Dual specificity protein phosphatase (Dusp9) in Rattus norvegicus

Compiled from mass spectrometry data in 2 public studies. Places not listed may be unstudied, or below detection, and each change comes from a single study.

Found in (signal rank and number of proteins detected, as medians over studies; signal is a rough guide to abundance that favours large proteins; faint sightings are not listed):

  heart primordium	no. 3100 of 7200 (1 study)
  primitive heart tube	no. 3100 of 7100 (1 study)

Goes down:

  NHE6 knockout vs wild type, in hippocampus of 8.5-month-old male rats: 1.4× (n=7)